CHLRE_17g726850v5 (TROVE domain-containing protein) in Chlamydomonas reinhardtii

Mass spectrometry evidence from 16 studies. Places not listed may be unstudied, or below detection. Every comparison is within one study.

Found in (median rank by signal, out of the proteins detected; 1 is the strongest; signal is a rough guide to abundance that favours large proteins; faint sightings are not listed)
cultured cells: #820 of 2700 (16 studies, middle half 530 to 920)

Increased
Chlamydomonas reinhardtii cells; stt7 knockout vs wild type: 1.8× (n=4)
Chlamydomonas reinhardtii CC-4349 cells grown photoautotrophically; very low CO2 (24 h) vs high CO2, in wild type: 1.5× (n=6)